ATAD1 – ATPase family, AAA domain containing 1, Equus caballus [ENSECAP00000000434]

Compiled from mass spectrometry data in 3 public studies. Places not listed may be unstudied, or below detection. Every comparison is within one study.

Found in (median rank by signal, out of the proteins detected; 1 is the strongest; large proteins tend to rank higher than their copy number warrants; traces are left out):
* left ventricle  rank 740 of 4500 (1 study)
* right atrium  rank 840 of 4800 (1 study)
* right ventricle  rank 830 of 4600 (1 study)
* left atrium  rank 800 of 3500 (2 studies, 760 to 840)
* superficial digital flexor tendon  rank 2400 of 4600 (1 study)
* deep digital flexor tendon  rank 2400 of 3900 (1 study)
* common digital extensor tendon  rank 2400 of 3800 (1 study)